**lipl-7 (Lipase) in Caenorhabditis elegans**

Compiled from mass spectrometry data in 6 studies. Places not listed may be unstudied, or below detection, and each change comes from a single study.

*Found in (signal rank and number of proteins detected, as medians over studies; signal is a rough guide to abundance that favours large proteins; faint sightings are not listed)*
whole organism	rank 2400 of 5300 (1 study)
young adult	rank 3400 of 4900 (1 study)

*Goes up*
insoluble protein aggregates from Caenorhabditis elegans; day 6 vs day 0, wild type: 7.4x (n=3)
whole Caenorhabditis elegans worms; ufd-3 mutant vs wild type: 1.6x (n=3)
whole adult C. elegans worms; day 15 vs day 1 of adulthood, wild type: 2.3x (n=4)
whole adult Caenorhabditis elegans worms fed E. coli HT115; adult day 12 vs adult day 2, both control RNAi: 2.7x (n=5)

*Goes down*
young adult Caenorhabditis elegans worms; vhl-1(ok161) mutant vs wild type: 1.8x (n=3)

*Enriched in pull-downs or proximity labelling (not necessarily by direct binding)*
GFP-Trap pull-downs from Caenorhabditis elegans; GCN-1 pull-down vs N2 control: quantified only in GCN-1 IP (n=3)